## Szt2 KICSTOR complex protein SZT2, Mus musculus [A2A9C3]

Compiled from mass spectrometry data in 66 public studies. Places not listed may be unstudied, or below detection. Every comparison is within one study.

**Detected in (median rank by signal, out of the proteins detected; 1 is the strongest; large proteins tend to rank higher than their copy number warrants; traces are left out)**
• Hoxb8-derived neutrophils — #320 of 3900 (1 study)
• GT1-7 cells — #440 of 4200 (1 study)
• femur — #560 of 6200 (1 study)
• cortical GFP-negative cells — #540 of 4700 (1 study)
• tendon — #380 of 2300 (1 study)
• pelvis — #670 of 6100 (1 study)
• forearm bone — #780 of 6400 (1 study)
• primary neurons — #1300 of 9200 (1 study)
• calvaria — #1200 of 4600 (1 study)
• MutuDC cells — #1600 of 6400 (1 study)
• quadriceps muscle — #1400 of 3100 (1 study)
• glomeruli — #2600 of 9700 (1 study)
• late 2-cell embryo — #2100 of 5200 (2 studies, 2000 to 2100)
• kidney tubules — #2400 of 6600 (1 study)
• MII oocytes — #2200 of 5200 (2 studies, 2100 to 2300)
• late 1-cell embryo — #2200 of 5200 (2 studies, 2100 to 2300)
• striatum — #2700 of 7000 (2 studies, 2500 to 2900)
• activated B cells — #2900 of 7800 (2 studies, 1600 to 4200)
• microglia — #3400 of 8500 (2 studies, 2600 to 4200)
• IMG microglial cells — #3600 of 8100 (1 study)
• cortical neurons — #3500 of 7700 (2 studies, 2400 to 4600)
• MIN6 cells — #3800 of 8300 (1 study)
• midbrain — #3000 of 5100 (1 study)
• activated CD4+ T cells — #3000 of 4600 (2 studies)
• spinal cord macrophages — #4000 of 8400 (1 study)
• NIH-3T3 cells — #2900 of 4300 (1 study)
• lung — #4500 of 9100 (3 studies, 4300 to 6700)
• brain — #4200 of 7600 (5 studies, 880 to 5100)
• B cells — #4100 of 7200 (2 studies, 3500 to 4700)
• cerebral cortex — #4300 of 7600 (2 studies, 4000 to 4600)
• spermatogonia — #4300 of 7300 (1 study)
• MH22a cells — #4100 of 6300 (1 study)
• podocytes — #4400 of 7400 (1 study)
• spermatocytes — #4400 of 7000 (1 study)
• kidney — #5100 of 8700 (2 studies, 4600 to 5500)
• liver — #4700 of 7300 (9 studies, middle half 1900 to 5200)
• subcutaneous adipose tissue — #5100 of 8700 (1 study)
• visceral adipose tissue — #5200 of 8700 (1 study)
• pancreatic islets — #5400 of 8500 (2 studies, 5100 to 5600)
• brown adipose tissue — #5300 of 7900 (1 study)
• hippocampal neurons — #5400 of 8000 (1 study)
• thalamus — #6000 of 8800 (1 study)

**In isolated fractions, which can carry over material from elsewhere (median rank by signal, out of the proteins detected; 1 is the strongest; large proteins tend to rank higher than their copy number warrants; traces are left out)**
• liver, membranes — #630 of 2400 (1 study)

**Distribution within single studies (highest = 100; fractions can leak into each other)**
• fractions of neural stem cells: cytosol 100, whole 42, nucleus 20

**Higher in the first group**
• bone marrow-derived macrophages differentiated in vitro with M-CSF from C57BL/6J mice; LPS plus dexamethasone vs LPS alone (24 h): 2.8× (n=4)
• brain of C57BL/6J mice; 4 weeks vs 1 week of age: 2.4× (n=9)
• intestinal epithelial cells isolated from the colon of mice; wild-type Citrobacter rodentium infection vs uninfected: 1.3× (n=2)

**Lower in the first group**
• CD19+ B cells sorted from lymph nodes of adult C57BL/6 mice; LPS and IL-4 (24 h) vs naive: 3.5× (n=3)
• B cells purified from lymph nodes of adult C57BL/6 mice; anti-CD40 (40 h) vs naive: 4.4× (n=3)
• B cells purified from lymph nodes of adult C57BL/6 mice; anti-CD40 + IL-4 (40 h) vs naive: 3.2× (n=3)
• B cells purified from lymph nodes of adult C57BL/6 mice; anti-IgM (40 h) vs naive: 4.1× (n=3)
• B cells purified from lymph nodes of adult C57BL/6 mice; anti-IgM + anti-CD40 (40 h) vs naive: 8.2× (n=3); this study has 2 more such comparisons
• mouse embryonic stem cells (E14TG2a) differentiated towards epiblast-like cells; 48 h of epiblast-like cell induction vs untreated: 1.6× (n=4)
• mouse embryonic stem cells (E14TG2a) differentiated towards epiblast-like cells; 72 h of epiblast-like cell induction vs untreated: 1.9× (n=4)
• right ventricle of mice; Pkp2 conditional knockout vs control: 2.4× (n=5)

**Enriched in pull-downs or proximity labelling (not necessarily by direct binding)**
• anti-HA lysosome immunoprecipitates from mouse Neuro-2a neuroblastoma cells; TMEM192-3xHA anti-HA LysoIP vs untagged background, cells expressing human APOE3: 20× (n=3)
• anti-HA lysosome immunoprecipitates from mouse Neuro-2a neuroblastoma cells; TMEM192-3xHA anti-HA LysoIP vs untagged background, cells expressing human APOE4: 6.3× (n=3)

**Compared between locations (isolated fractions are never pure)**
• Mus musculus; GFP-positive interneurons vs GFP-negative cells, both sham: 3.4× lower (n=6)
• mouse neural stem cells; nucleus vs whole cell input: 2.1× lower (n=4)
• mouse neural stem cells; nucleus vs cytosol: 5.1× lower (n=4)

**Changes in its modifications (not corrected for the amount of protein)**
• S1385 phosphorylation (A2A9C3): mouse 3T3-L1 adipocytes differentiated in culture; dexamethasone vs untreated, both insulin-stimulated: 3.2× lower (n=4)
• S1641 phosphorylation (A2A9C3): mouse Ba/F3 pro-B cells expressing JAK2; JAK2 V617F vs wild-type JAK2, both untreated: 3.4× higher (n=4)
• S1641 phosphorylation (A2A9C3): mouse Ba/F3 pro-B cells expressing JAK2; EPO vs untreated, wild-type JAK2: 4.1× higher (n=4)
• S1641 phosphorylation (UID76637): mouse IB10 embryonic stem cells; 1 Gy X-rays vs unirradiated, 5 min after irradiation: 2× higher (n=6)
• S1641 phosphorylation (A2A9C3): quiescent primary lung fibroblasts from mice, grown to confluence in culture; 450 mOsm/l medium vs 350 mOsm/l control, both at 37 °C: 1.5× higher (n=2)
• S1643 phosphorylation (UID76638): mouse IB10 embryonic stem cells; 1 Gy X-rays vs unirradiated, 5 min after irradiation: 2× higher (n=6)
• S1644 phosphorylation (A2A9C3): 3T3-L1 adipocytes differentiated in culture from fibroblasts; insulin stimulation vs no insulin, both untreated: 1.7× higher (n=4)
• S1644 phosphorylation (A2A9C3): mouse Ba/F3 pro-B cells expressing JAK2; JAK2 V617F vs wild-type JAK2, both untreated: quantified only in V617F untreated (n=4)
• S1650 phosphorylation (A2A9C3): mouse 3T3-L1 adipocytes differentiated in culture; chronic insulin vs untreated, both insulin-stimulated: 1.9× lower (n=4)
• S1650 phosphorylation (A2A9C3): mouse Ba/F3 pro-B cells expressing JAK2; JAK2 V617F vs wild-type JAK2, both untreated: 2.3× higher (n=4)
• S1650 phosphorylation (A2A9C3): mouse Ba/F3 pro-B cells expressing JAK2; EPO vs untreated, wild-type JAK2: 3.5× higher (n=4)
• S1650 phosphorylation (A2A9C3): mouse Ba/F3 pro-B cells expressing JAK2 V617F; MEK inhibitor vs DMSO: quantified only in DMSO (n=4)
• S2135 phosphorylation (A2A9C3): mouse 3T3-L1 adipocytes differentiated in culture; insulin (100 nM, 10 min) vs no insulin, in control cells: quantified only in control insulin (n=6)
• S2135 phosphorylation (A2A9C3): mouse 3T3-L1 adipocytes differentiated in culture; insulin (100 nM, 10 min) vs no insulin, in dexamethasone-treated cells: quantified only in dex insulin (n=4)
• S2135 phosphorylation (A2A9C3): mouse 3T3-L1 adipocytes differentiated in culture; insulin (100 nM, 10 min) vs no insulin, in MPQ-treated cells: quantified only in MPQ insulin (n=4)
• S2135 phosphorylation (A2A9C3): mouse 3T3-L1 adipocytes differentiated in culture; chronic insulin vs untreated, both insulin-stimulated: 4.5× lower (n=4); this study has 2 more such comparisons
• S2958 phosphorylation (A2A9C3): cortex of 4-6 week-old mice; TrkC D240A;D242A knock-in vs wild type: 1.4× higher (n=4)
• S3230 phosphorylation (A2A9C3): 3T3-L1 adipocytes differentiated in culture from fibroblasts; insulin stimulation vs no insulin, both untreated: 8.4× higher (n=4)
• S3230 phosphorylation (A2A9C3): mouse 3T3-L1 adipocytes differentiated in culture; insulin (100 nM, 10 min) vs no insulin, in control cells: 8.4× higher (n=6)
• S3230 phosphorylation (A2A9C3): mouse 3T3-L1 adipocytes differentiated in culture; insulin (100 nM, 10 min) vs no insulin, in chronic insulin-treated cells: 6× higher (n=4)
• S3230 phosphorylation (A2A9C3): mouse 3T3-L1 adipocytes differentiated in culture; insulin (100 nM, 10 min) vs no insulin, in MPQ-treated cells: 8.1× higher (n=4)
• S3230 phosphorylation (A2A9C3): mouse 3T3-L1 adipocytes differentiated in culture; chronic insulin vs untreated, both insulin-stimulated: 1.5× lower (n=4); this study has 2 more such comparisons
• S3230 phosphorylation (A2A9C3): ULK1/ULK2 double knockout mouse embryonic fibroblasts; HBSS starvation (1 h) vs fed DMEM, in ULK1-re-expressing cells: 8.8× lower (n=5)
• S717 phosphorylation (A2A9C3): mouse 3T3-L1 adipocytes differentiated in culture; dexamethasone vs untreated, both insulin-stimulated: 4.4× lower (n=4)
• S718 phosphorylation (A2A9C3): mouse 3T3-L1 adipocytes differentiated in culture; chronic insulin vs untreated, both insulin-stimulated: 2.2× lower (n=4)
• S718 phosphorylation (A2A9C3): cultured hippocampal neurons from mouse embryos (DIV21); high KCl (56 mM, 5 min) vs low KCl (5.6 mM, 5 min): 2.3× lower (n=4)
• S720 phosphorylation (A2A9C3): mouse 3T3-L1 adipocytes differentiated in culture; dexamethasone vs untreated, both unstimulated: 3× lower (n=4)
• S722 phosphorylation (A2A9C3): mouse 3T3-L1 adipocytes differentiated in culture; chronic insulin vs untreated, both insulin-stimulated: 1.7× lower (n=4)
• S722 phosphorylation (A2A9C3): mouse 3T3-L1 adipocytes differentiated in culture; TNF vs untreated, both insulin-stimulated: 1.5× lower (n=4)
• S722 phosphorylation (A2A9C3): mouse 3T3-L1 adipocytes differentiated in culture; dexamethasone vs untreated, both unstimulated: 1.8× lower (n=4)
• S722 phosphorylation (A2A9C3): ULK1/ULK2 double knockout mouse embryonic fibroblasts; HBSS starvation (1 h) vs fed DMEM, in ULK1-re-expressing cells: 1.6× higher (n=5)
• T2433 phosphorylation (A2A9C3): ULK1/ULK2 double knockout mouse embryonic fibroblasts; HBSS starvation (1 h) vs fed DMEM, in ULK1-re-expressing cells: 1.6× lower (n=5)